Title: Oxidoreductase, short-chain dehydrogenase family, putative (PF3D7_0626100) in Plasmodium falciparum

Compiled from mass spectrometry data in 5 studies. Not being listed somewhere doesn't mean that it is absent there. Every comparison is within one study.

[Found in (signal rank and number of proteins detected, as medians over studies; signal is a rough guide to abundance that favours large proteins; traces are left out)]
- gametocytes | #640 of 4300 (1 study)
- stage V gametocytes | #920 of 2300 (1 study)
- asexual blood stage (Plasmodium falciparum with Homo sapiens) | #1600 of 5900 (1 study)
- cultured cells | #1500 of 3800 (2 studies, 1500 to 1600)
- cultured cells (Plasmodium falciparum with Homo sapiens) | #1600 of 2500 (1 study)